Title: Drosophila melanogaster neo (GH22837p)

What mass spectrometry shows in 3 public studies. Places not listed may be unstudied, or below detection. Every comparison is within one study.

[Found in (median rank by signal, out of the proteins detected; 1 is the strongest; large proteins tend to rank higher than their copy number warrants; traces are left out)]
* flight muscle | no. 1200 of 2200 (1 study)

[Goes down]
* RpS3 heterozygous mutant vs wild type, in wing imaginal discs of third-instar larvae of Drosophila melanogaster: 1.7-fold (n=3)

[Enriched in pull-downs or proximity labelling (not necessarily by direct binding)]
* NTAP-Ph pull-down vs mock pull-down, in anti-protein A pull-downs from cryo-milled Drosophila melanogaster embryos: 2.3-fold (n=3)